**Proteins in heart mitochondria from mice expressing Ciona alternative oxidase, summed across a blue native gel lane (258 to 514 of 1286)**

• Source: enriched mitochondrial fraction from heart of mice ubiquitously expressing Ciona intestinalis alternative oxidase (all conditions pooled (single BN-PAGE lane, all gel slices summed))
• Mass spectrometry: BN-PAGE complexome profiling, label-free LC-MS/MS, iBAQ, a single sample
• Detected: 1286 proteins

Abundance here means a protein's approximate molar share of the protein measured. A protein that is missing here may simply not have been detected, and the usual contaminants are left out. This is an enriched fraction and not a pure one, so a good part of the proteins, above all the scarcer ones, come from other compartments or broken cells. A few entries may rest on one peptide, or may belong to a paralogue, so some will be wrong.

| Gene | Accession | Protein name | Abundance (ppm) |
| --- | --- | --- | --- |
| Anxa6 | Q3UI56 | Annexin | 160 |
| Smim20 | D3Z7Q2 | Small integral membrane protein 20 | 160 |
| Pccb | Q99MN9 | Propionyl-CoA carboxylase beta chain, mitochondrial | 160 |
| Phldb2 | Q8BZE3 | Putative uncharacterized protein | 150 |
| Romo1 | P60603 | Reactive oxygen species modulator 1 | 150 |
| Scp2 | P32020 | Sterol carrier protein 2 | 150 |
| Acss1 | Q569W4 | Acetyl-coenzyme A synthetase | 150 |
| Macrod1 | Q922B1 | ADP-ribose glycohydrolase MACROD1 | 150 |
| Hint1 | B0R1E3 | Histidine triad nucleotide-binding protein 1 | 150 |
| Olfr570 | Q8VH12 | Olfactory receptor | 150 |
| Lztfl1 | F6VG18 | Leucine zipper transcription factor-like protein 1 | 150 |
| Vcp | Q01853 | Transitional endoplasmic reticulum ATPase | 140 |
| Fis1 | Q9CQ92 | Mitochondrial fission 1 protein | 140 |
| Tmem256 | Q5F285 | Transmembrane protein 256 | 140 |
| Myom2 | Q3UQS9 | Myomesin-2 | 140 |
| Ubac2 | Q8R1R2 | Ubac2 protein | 130 |
| Nceh1 | Q8BLF1 | Neutral cholesterol ester hydrolase 1 | 130 |
| Hk1 | Q6GQU1 | Hexokinase | 130 |
| Rab6a | Q0PD54 | RAB6, member RAS oncogene family, isoform CRA_a | 130 |
| Slc35a4 | A0A087WQH8 | Probable UDP-sugar transporter protein SLC35A4 | 130 |
| Pdhx | Q8BKZ9 | Pyruvate dehydrogenase protein X component, mitochondrial | 130 |
| Tmem65 | Q4VAE3 | Transmembrane protein 65 | 130 |
| Hint2 | Q5M9J2 | Histidine triad nucleotide binding protein 2 | 130 |
| Ldb3 | Q9JKS4 | LIM domain-binding protein 3 | 130 |
| Gm534 | Q8BPW3 | Uncharacterized protein | 130 |
| Timm50 | Q9D880 | Mitochondrial import inner membrane translocase subunit TIM50 | 130 |
| Crat | H7BX88 | Carnitine O-acetyltransferase | 130 |
| Rab11b | Q78ZJ8 | MCG22989, isoform CRA_b | 130 |
| Gstp1 | P19157 | Glutathione S-transferase P 1 | 120 |
| Vim | Q5FWJ3 | Vimentin | 120 |
| Apoa1 | Q3V2G1 | Putative uncharacterized protein | 120 |
| C1qbp | Q8R5L1 | Complement component 1 Q subcomponent-binding protein, mitochondrial | 120 |
| Tubb4b | P68372 | Tubulin beta-4B chain | 120 |
| Aldh4a1 | Q8CHT0 | Delta-1-pyrroline-5-carboxylate dehydrogenase, mitochondrial | 120 |
| Anxa5 | P48036 | Annexin A5 | 120 |
| Rras | Q3U1N3 | Harvey rat sarcoma oncogene, subgroup R | 120 |
| Eef2 | Q3UMI7 | Putative uncharacterized protein | 120 |
| Hspb6 | Q5EBG6 | Heat shock protein beta-6 | 120 |
| Anxa2 | Q9CZI7 | Annexin | 120 |
| Abcb8 | Q9CXJ4 | Mitochondrial potassium channel ATP-binding subunit | 110 |
| Cox7a2l | Q3UDK5 | Putative uncharacterized protein | 110 |
| Lgals1 | P16045 | Galectin-1 | 110 |
| Hspb1 | Q545F4 | Hspb1 protein | 110 |
| Prdx1 | Q3U9J9 | Putative uncharacterized protein | 110 |
| Timm13 | P62075 | Mitochondrial import inner membrane translocase subunit Tim13 | 110 |
| Rhoa | A0A0A6YXF6 | Transforming protein RhoA | 110 |
| Ephx2 | Q3UQ71 | Putative uncharacterized protein | 110 |
| Ddt | Q3UNI8 | D-dopachrome tautomerase | 110 |
| Fam162a | Q9D6U8 | Protein FAM162A | 110 |
| Cfl2 | Q3UHW9 | Putative uncharacterized protein | 100 |
| Cfl1 | Q544Y7 | Cofilin 1, non-muscle | 100 |
| Cdh13 | Q8CE18 | Putative uncharacterized protein | 100 |
| Hibadh | Q99L13 | 3-hydroxyisobutyrate dehydrogenase, mitochondrial | 100 |
| Adipoq | Q8BRW2 | Putative uncharacterized protein | 100 |
| Dbi | Q548W7 | Diazepam binding inhibitor | 100 |
| P4hb | Q3URP6 | Protein disulfide-isomerase | 100 |
| Opa1 | P58281 | Dynamin-like GTPase OPA1, mitochondrial | 100 |
| Pgm2 | Q5RJV4 | Phosphoglucomutase 2 | 99 |
| Rmdn1 | Q9DCV4 | Regulator of microtubule dynamics protein 1 | 95 |
| Prdx5 | Q3UWS9 | Putative uncharacterized protein | 92 |
| Glud1 | P26443 | Glutamate dehydrogenase 1, mitochondrial | 90 |
| Pcca | Q3UGC8 | Propionyl-Coenzyme A carboxylase, alpha polypeptide, isoform CRA_b | 89 |
| Gm5447 | Q8BPB2 | Predicted gene, EG432743 | 88 |
| Prss1 | Q9Z1R9 | trypsin | 87 |
| Ttr | Q5M9K1 | Transthyretin | 85 |
| Hk2 | E9Q5B5 | Hexokinase | 85 |
| Fundc2 | Q9D6K8 | FUN14 domain-containing protein 2 | 84 |
| Hibch | Q8QZS1 | 3-hydroxyisobutyryl-CoA hydrolase, mitochondrial | 84 |
| Slc25a42 | Q8R0Y8 | Mitochondrial coenzyme A transporter SLC25A42 | 83 |
| Gnai2 | P08752 | Guanine nucleotide-binding protein G(i) subunit alpha-2 | 81 |
| Fkbp1a | Q3ULN5 | Peptidyl-prolyl cis-trans isomerase | 81 |
| Atp5pf | P97450 | ATP synthase peripheral stalk subunit F6, mitochondrial | 80 |
| Aldh6a1 | Q9EQ20 | Methylmalonate-semialdehyde/malonate-semialdehyde dehydrogenase [acylating], mitochondrial | 80 |
| Tmem183a | A0A087WPL2 | Transmembrane protein 183 | 80 |
| Micos10 | Q7TNS2 | MICOS complex subunit Mic10 | 79 |
| Arpc4 | Q3TX55 | Putative uncharacterized protein | 78 |
| Fam210a | Q8BGY7 | Protein FAM210A | 77 |
| Eva1c | D6RCJ7 | Protein eva-1 homolog C | 76 |
| Bcs1l | Q9CZP5 | Mitochondrial chaperone BCS1 | 76 |
| Tomm20 | Q4KL41 | Mitochondrial import receptor subunit TOM20 homolog | 76 |
| Obp1a | Q9D3H2 | Odorant-binding protein 1a | 75 |
| Hsp90b1 | Q91V38 | Heat shock protein 90, beta (Grp94), member 1 | 75 |
| Abcb7 | Q61102 | Iron-sulfur clusters transporter ABCB7, mitochondrial | 75 |
| Rab7 | Q4FJQ0 | Ras-related protein Rab-7a | 75 |
| Acad9 | Q8JZN5 | Complex I assembly factor ACAD9, mitochondrial | 73 |
| Serpina1e | Q00898 | Alpha-1-antitrypsin 1-5 | 73 |
| Ptges2 | Q8BWM0 | Prostaglandin E synthase 2 | 72 |
| Taar8a | Q5QD07 | Trace amine-associated receptor 8a | 72 |
| Acadsb | Q7TMY2 | Acyl-Coenzyme A dehydrogenase, short/branched chain | 71 |
| Lrrc16a | F7AI27 | Leucine-rich repeat-containing protein 16A | 69 |
| Tmem143 | G3X9F4 | Transmembrane protein 143 | 69 |
| Opa3 | Q505D7 | Optic atrophy 3 protein homolog | 68 |
| Rap1b | Q52L50 | RAS related protein 1b | 67 |
| Gnb2 | Q3U9V4 | Guanine nucleotide binding protein, beta 2, isoform CRA_a | 67 |
| Eci2 | Q3TCD4 | Enoyl-CoA delta isomerase 2, mitochondrial | 67 |
| Plch2 | A6PWW4 | 1-phosphatidylinositol 4,5-bisphosphate phosphodiesterase eta-2 | 67 |
| Aldh5a1 | B2RS41 | Aldhehyde dehydrogenase family 5, subfamily A1 | 67 |
| Dbt | Q7TND9 | Dihydrolipoamide branched chain transacylase E2 | 66 |
| Ogdhl | B2RXT3 | Ogdhl protein | 65 |
| Ndufaf3 | Q9JKL4 | NADH dehydrogenase [ubiquinone] 1 alpha subcomplex assembly factor 3 | 65 |
| Suox | Q8R086 | Sulfite oxidase, mitochondrial | 65 |
| Ahsg | Q3UEK9 | Alpha-2-HS-glycoprotein, isoform CRA_a | 64 |
| Gsto1 | O09131 | Glutathione S-transferase omega-1 | 64 |
| Map4k4 | A0A0A6YVR7 | Mitogen-activated protein kinase kinase kinase kinase 4 | 64 |
| Prdx6 | Q6GT24 | Peroxiredoxin 6 | 63 |
| Sh3bgr | E9Q2Q9 | SH3 domain-binding glutamic acid-rich protein | 63 |
| Ptrf | Q3U4N4 | Caveolae-associated protein 1 | 62 |
| Ube2l3 | Q561N4 | E2 ubiquitin-conjugating enzyme | 61 |
| Eif5a | P63242 | Eukaryotic translation initiation factor 5A-1 | 60 |
| Hsdl2 | Q2TPA8 | Hydroxysteroid dehydrogenase-like protein 2 | 59 |
| Dhrs4 | Q3UIB5 | Putative uncharacterized protein | 56 |
| Naxe | Q8K4Z3 | NAD(P)H-hydrate epimerase | 56 |
| Rplp1 | Q58E35 | Large ribosomal subunit protein P1 | 55 |
| Txn | P10639 | Thioredoxin | 55 |
| Atad1 | Q9D9C1 | Putative uncharacterized protein | 54 |
| Psme1 | G3X9K9 | Proteasome activator complex subunit 1 | 53 |
| Mdp1 | Q9D967 | Magnesium-dependent phosphatase 1 | 52 |
| Kras | B2KGV5 | GTPase KRas | 52 |
| Rab10 | Q4FJL0 | RAB10, member RAS oncogene family | 52 |
| Sar1a | Q99JZ4 | GTP-binding protein SAR1a | 51 |
| Canx | Q5SUC3 | Calnexin, isoform CRA_a | 51 |
| H2-Ke6 | A0A068BEQ2 | H2-K region expressed gene 6, isoform CRA_a | 51 |
| Cox6a1 | Q9DCW5 | Cytochrome c oxidase subunit 6A, mitochondrial | 50 |
| Slc15a3 | Q8BPX9 | Solute carrier family 15 member 3 | 49 |
| 4732456N10Rik | Q8BIS2 | IF rod domain-containing protein | 49 |
| Crmp1 | Q6P1J1 | Crmp1 protein | 49 |
| Glo1 | A5GZX3 | Lactoylglutathione lyase | 48 |
| Ppif | Q99KR7 | Peptidyl-prolyl cis-trans isomerase F, mitochondrial | 48 |
| Acad12 | D3Z7X0 | Acyl-Coenzyme A dehydrogenase family, member 12 | 48 |
| Cdc42 | Q3UL78 | Putative uncharacterized protein | 48 |
| Chchd7 | Q3TFT3 | Coiled-coil-helix-coiled-coil-helix domain-containing protein 7 | 47 |
| Rab1 | Q3UB66 | small monomeric GTPase | 47 |
| Hmgb1 | Q8C7C4 | High mobility group protein B1 | 47 |
| Coq8a | Q60936 | Atypical kinase COQ8A, mitochondrial | 47 |
| Tuba4a | A0A0A0MQA5 | Tubulin alpha-4A chain | 47 |
| Akr1b10 | Q8CI22 | 2310005E10Rik protein | 46 |
| Actb | Q3UAF7 | Putative uncharacterized protein | 46 |
| Ftl1 | Q9CPX4 | Ferritin | 46 |
| Oat | Q3UKT3 | Putative uncharacterized protein | 45 |
| Rab21 | Q0PD35 | RAB21, member RAS oncogene family | 45 |
| Cltc | Q5SXR6 | Clathrin heavy chain | 45 |
| Ptgr2 | Q3TXN1 | Prostaglandin reductase 2 | 45 |
| Gnb1 | Q3U1B1 | Putative uncharacterized protein | 45 |
| Timm44 | Q8R3X4 | Timm44 protein | 45 |
| Serpina1b | Q3KQQ4 | Serpina1a protein | 45 |
| Nwd1 | F6U6S4 | NACHT domain- and WD repeat-containing protein 1 | 44 |
| Aqp1 | Q3TLW5 | Putative uncharacterized protein | 44 |
| Tpm3 | Q8K0Z5 | Tropomyosin 3, gamma | 43 |
| Ces1c | P23953 | Carboxylesterase 1C | 43 |
| Afg3l2 | Q8JZQ2 | Mitochondrial inner membrane m-AAA protease component AFG3L2 | 43 |
| Prdx4 | B1AZS9 | Peroxiredoxin-4 | 42 |
| Pacsin2 | Q3TDA7 | Protein kinase C and casein kinase substrate in neurons 2, isoform CRA_a | 42 |
| Serpina1d | Q00897 | Alpha-1-antitrypsin 1-4 | 42 |
| Itgb1 | P09055 | Integrin beta-1 | 41 |
| Wrn | Q8BWH5 | Putative uncharacterized protein | 40 |
| Apoa2 | A7YL62 | Apolipoprotein A-II | 39 |
| Rab14 | Q50HX3 | RAB14 protein variant | 39 |
| Sar1b | Q3U281 | Putative uncharacterized protein | 39 |
| Zbed5 | D3Z5B1 | Protein Zbed5 | 39 |
| Acaa1a | Q921H8 | 3-ketoacyl-CoA thiolase A, peroxisomal | 38 |
| Klhl11 | Q14DU1 | Kelch-like 11 (Drosophila) | 38 |
| Esd | H3BKH6 | S-formylglutathione hydrolase | 38 |
| Pgam1 | Q3U7Z6 | Phosphoglycerate mutase | 38 |
| Rnf2 | A0A087WP87 | E3 ubiquitin-protein ligase RING2 | 38 |
| Rplp2 | P99027 | Large ribosomal subunit protein P2 | 37 |
| Pxmp2 | D6REH1 | Peroxisomal membrane protein 2 | 37 |
| Nfxl1 | Q9DAE1 | NF-X1-type zinc finger protein NFXL1 | 37 |
| Ndufaf2 | Q59J78 | NADH dehydrogenase [ubiquinone] 1 alpha subcomplex assembly factor 2 | 36 |
| Ndufaf4 | Q9D1H6 | NADH dehydrogenase [ubiquinone] 1 alpha subcomplex assembly factor 4 | 36 |
| Gdi1 | P50396 | Rab GDP dissociation inhibitor alpha | 35 |
| Hhatl | Q9D1G3 | Protein-cysteine N-palmitoyltransferase HHAT-like protein | 35 |
| Pgls | Q9CQ60 | 6-phosphogluconolactonase | 35 |
| Pfn1 | Q5SX49 | Profilin | 35 |
| Ghitm | Q91VC9 | Growth hormone-inducible transmembrane protein | 35 |
| Glrx5 | Q80Y14 | Glutaredoxin-related protein 5, mitochondrial | 35 |
| Gm3594 | K7N711 | Protein Gm3594 | 35 |
| Pdia3 | P27773 | Protein disulfide-isomerase A3 | 34 |
| Cd81 | Q3UWG5 | Tetraspanin | 34 |
| Ces1d | Q8VCT4 | Carboxylesterase 1D | 34 |
| Hdhd2 | Q3UGR5 | Haloacid dehalogenase-like hydrolase domain-containing protein 2 | 34 |
| Ube2n | A2RTT4 | Ubiquitin-conjugating enzyme E2 N | 33 |
| Tomm40 | Q3UQD0 | Putative uncharacterized protein | 33 |
| Spr | G3UXX3 | Sepiapterin reductase | 33 |
| Hebp1 | Q9R257 | Heme-binding protein 1 | 33 |
| Ca2 | P00920 | Carbonic anhydrase 2 | 32 |
| Txn2 | G3UZY2 | Thioredoxin, mitochondrial | 32 |
| Rtn2 | Q6IM75 | Reticulon | 32 |
| Slc2a4 | P14142 | Solute carrier family 2, facilitated glucose transporter member 4 | 32 |
| Olfr578 | Q8VH17 | Olfactory receptor | 32 |
| Mgll | E9Q3B9 | Monoglyceride lipase | 32 |
| Tmem109 | D3Z7P2 | Transmembrane protein 109 | 32 |
| Lamc1 | F8VQJ3 | Laminin subunit gamma-1 | 31 |
| Clybl | Q8R4N0 | Citramalyl-CoA lyase, mitochondrial | 31 |
| Tagln2 | Q9WVA4 | Transgelin-2 | 31 |
| Slc25a22 | Q9D6M3 | Mitochondrial glutamate carrier 1 | 31 |
| Ak3 | Q9D8W6 | GTP:AMP phosphotransferase AK3, mitochondrial | 31 |
| Hnrnpa2b1 | B7ZP22 | Heterogeneous nuclear ribonucleoprotein A2/B1 | 30 |
| Tomm7 | Q9D173 | Mitochondrial import receptor subunit TOM7 homolog | 30 |
| Clic4 | Q543N5 | Chloride intracellular channel protein | 30 |
| Cbs | D3Z4K2 | Cystathionine beta-synthase | 29 |
| Iars2 | Q8BIJ6 | Isoleucine--tRNA ligase, mitochondrial | 29 |
| Pcmt1 | Q8BPI6 | Protein-L-isoaspartate O-methyltransferase | 29 |
| Sco1 | Q3TJT6 | Putative uncharacterized protein | 29 |
| Pdk2 | Q9JK42 | [Pyruvate dehydrogenase (acetyl-transferring)] kinase isozyme 2, mitochondrial | 29 |
| Anp32a | F6UFG6 | Acidic leucine-rich nuclear phosphoprotein 32 family member A | 29 |
| Pygb | Q3V3U0 | Alpha-1,4 glucan phosphorylase | 29 |
| Pzp | D3YW52 | Alpha-2-macroglobulin | 29 |
| Sccpdh | Q3ULN6 | Putative uncharacterized protein | 29 |
| Coq3 | Q3UQM8 | Ubiquinone biosynthesis O-methyltransferase, mitochondrial | 28 |
| Tgm2 | P21981 | Protein-glutamine gamma-glutamyltransferase 2 | 28 |
| Exosc9 | D3YTN9 | Exosome complex component RRP45 | 28 |
| Abcb10 | Q9JI39 | ATP-binding cassette sub-family B member 10, mitochondrial | 28 |
| Itga7 | G3X9Q1 | Integrin alpha 7 | 28 |
| Lrpprc | Q6PB66 | Leucine-rich PPR motif-containing protein, mitochondrial | 28 |
| Bcat2 | O88374 | Branched-chain-amino-acid aminotransferase | 27 |
| Timm22 | E9PXB9 | Mitochondrial import inner membrane translocase subunit Tim22 | 27 |
| Ugp2 | Q3U548 | Putative uncharacterized protein | 27 |
| Rpl5 | Q3THE1 | Putative uncharacterized protein | 27 |
| Pcbp1 | P60335 | Poly(rC)-binding protein 1 | 27 |
| Rab5c | Q3TJ39 | RAB5C, member RAS oncogene family, isoform CRA_a | 27 |
| Cyb5b | Q3TN44 | Putative uncharacterized protein | 27 |
| Slc8a1 | G3X9J1 | Sodium/calcium exchanger 1 | 26 |
| Cat | Q3UF58 | Catalase | 26 |
| Ehd4 | Q91VL7 | EH-domain containing 4 | 26 |
| Atp1a2 | D3YYN7 | Sodium/potassium-transporting ATPase subunit alpha-2 | 26 |
| Ran | Q3ULW0 | Putative uncharacterized protein | 26 |
| Pyhin1 | Q8BV49 | Pyrin and HIN domain-containing protein 1 | 26 |
| Otub1 | D3YWF6 | Ubiquitin thioesterase OTUB1 | 26 |
| Dzip1 | Q80W18 | Dzip1 protein | 26 |
| Arhgef2 | H3BLJ1 | Rho guanine nucleotide exchange factor 2 | 25 |
| Sypl | D6RFU9 | Synaptophysin-like protein 1 | 25 |
| Rab2a | Q6PDZ3 | RAB2A, member RAS oncogene family | 25 |
| Rps12 | P63323 | Small ribosomal subunit protein eS12 | 25 |
| Ube2v1 | B7ZBY6 | Ubiquitin-conjugating enzyme E2 variant 1 | 25 |
| Eef1d | D3Z7N2 | Elongation factor 1-delta | 25 |
| Lamc2 | Q61965 | Nicein | 25 |
| Lama2 | Q60675 | Laminin subunit alpha-2 | 25 |
| Pdia6 | Q3TML0 | Protein disulfide-isomerase A6 | 25 |
| U2af1 | Q14C24 | MCG14259, isoform CRA_a | 24 |
| 1810034E14Rik | Q3UNW1 | Uncharacterized protein | 24 |
| Mastl | Q8C0P0 | Serine/threonine-protein kinase greatwall | 24 |
| Gpx4 | S4R1E5 | Glutathione peroxidase | 24 |
| Eef1g | Q4FZK2 | Eukaryotic translation elongation factor 1 gamma | 24 |
| Gcdh | A0A0A0MQ68 | Glutaryl-CoA dehydrogenase, mitochondrial | 23 |
| Rab3d | D3YWL1 | Ras-related protein Rab-3D | 23 |
| Spag16 | Q9D4P2 | Putative uncharacterized protein | 23 |
| Enpp5 | D6RH39 | Ectonucleotide pyrophosphatase/phosphodiesterase family member 5 | 23 |
| Coa3 | Q9D2R6 | Cytochrome c oxidase assembly factor 3 homolog, mitochondrial | 23 |
| Timm23 | Q9CXU4 | Mitochondrial import inner membrane translocase subunit TIM23 | 22 |
| Timm9 | Q9WV98 | Mitochondrial import inner membrane translocase subunit Tim9 | 22 |
| Bphl | Q3TDN8 | Putative uncharacterized protein | 22 |
| Mrps27 | Q6A096 | MKIAA0264 protein | 22 |
| Me3 | Q8BMF3 | NADP-dependent malic enzyme, mitochondrial | 22 |
| Dnajc11 | Q5U458 | DnaJ homolog subfamily C member 11 | 22 |
| Coa6 | Q8BGD8 | Cytochrome c oxidase assembly factor 6 homolog | 22 |
| Fkbp3 | Q3UBU9 | Peptidyl-prolyl cis-trans isomerase | 22 |
| Zfp369 | F8VQL6 | Neurotrophin receptor-interacting factor 2 | 21 |